CE 17:1

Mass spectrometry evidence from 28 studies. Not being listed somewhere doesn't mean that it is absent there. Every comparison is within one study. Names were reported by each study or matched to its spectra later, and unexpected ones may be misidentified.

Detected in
- blood plasma (Homo sapiens) | 7 studies
- blood plasma (Mus musculus) | 4 studies
- liver (Mus musculus) | 2 studies
- blood serum (Bos taurus) | 1 study
- blood plasma (Canis lupus familiaris) | 1 study
- 17CM98 cells (Canis lupus familiaris) | 1 study
- Abram cells (Canis lupus familiaris) | 1 study
- Bliley cells (Canis lupus familiaris) | 1 study
- C2 cells (Canis lupus familiaris) | 1 study
- CML6M cells (Canis lupus familiaris) | 1 study
- CMT27 cells (Canis lupus familiaris) | 1 study
- CTAC cells (Canis lupus familiaris) | 1 study
- D17 cells (Canis lupus familiaris) | 1 study
- DH82 cells (Canis lupus familiaris) | 1 study
- Gracie cells (Canis lupus familiaris) | 1 study
- HMPOS cells (Canis lupus familiaris) | 1 study
- Kinsey cells (Canis lupus familiaris) | 1 study
- OS24 cells (Canis lupus familiaris) | 1 study
- OSA8 cells (Canis lupus familiaris) | 1 study
- SB cells (Canis lupus familiaris) | 1 study
- Tyler1 cells (Canis lupus familiaris) | 1 study
- HEK293 cells (Homo sapiens) | 1 study
- Huh7 cells (Homo sapiens) | 1 study
- blood serum (Homo sapiens) | 1 study
- skeletal muscle (Homo sapiens) | 1 study
- muscle (Homo sapiens) | 1 study
- aortic valve (Homo sapiens) | 1 study
- feces (Homo sapiens) | 1 study
- MIA PaCa-2 cells (Homo sapiens) | 1 study
- C2C12 cells (Mus musculus) | 1 study
- adrenal gland (Mus musculus) | 1 study
- testis (Mus musculus) | 1 study
- dorsal root ganglion (Mus musculus) | 1 study
- sciatic nerve (Mus musculus) | 1 study
- heart (Mus musculus) | 1 study
- cecum (Mus musculus) | 1 study
- cecum (Mus musculus with Bacteroides thetaiotaomicron) | 1 study
- ear skin (Mus musculus) | 1 study
- blood serum (Mus musculus) | 1 study
- heart ventricle (Mus musculus) | 1 study
- mPDAC1 cells (Mus musculus) | 1 study
- pancreatic cancer cells (Mus musculus) | 1 study
- distal colon (Rattus norvegicus) | 1 study

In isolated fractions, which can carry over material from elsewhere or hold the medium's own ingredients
- kidney cortex, mitochondria (Rattus norvegicus) | 1 study

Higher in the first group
- fibrotic vs mildly diseased section, in tricuspid aortic valve tissue from female patients with fibro-calcific aortic valve disease: 9x (n=6)
- calcific vs mildly diseased section, in tricuspid aortic valve tissue from female patients with fibro-calcific aortic valve disease: 11x (n=6)
- calcific vs mildly diseased section, in tricuspid aortic valve tissue from male patients with fibro-calcific aortic valve disease: 3.3x (n=8)
- calcific vs mildly diseased section, in bicuspid aortic valve tissue from female patients with fibro-calcific aortic valve disease: 12x (n=4)
- calcific vs mildly diseased section, in bicuspid aortic valve tissue from male patients with fibro-calcific aortic valve disease: 9.7x (n=4)
- hepatocyte-specific Fitm2 knockout vs floxed control, in liver of chow-fed mice: 2x (n=5)

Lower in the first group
- streptozotocin-induced diabetes (16 weeks) vs non-diabetic vehicle, in blood plasma of adult male FVB/NJ mice: 3.5x (n=6)
- Spade vs wild type at 8 weeks, in ear skin of mice at 8 weeks of age: 22x (n=4)
- Spade vs wild type at 10 weeks, in ear skin of mice at 10 weeks of age: quantified only in WT 10w (n=3)
- lipid-depleted vs lipid-replete serum, in RPMI, in KrasG12D; Trp53-null mouse pancreatic ductal adenocarcinoma cells (mPDAC1) cultured in RPMI-1640: 180x (n=3)
- lipid-depleted vs lipid-replete serum, in TIFM, in KrasG12D; Trp53-null mouse pancreatic ductal adenocarcinoma cells (mPDAC1) cultured in TIFM: 2.2x (n=3)
- lipid-depleted vs lipid-replete serum, in TIFM + arginine, in KrasG12D; Trp53-null mouse pancreatic ductal adenocarcinoma cells (mPDAC1) cultured in TIFM supplemented with 1.149 mM arginine: 2.5x (n=3)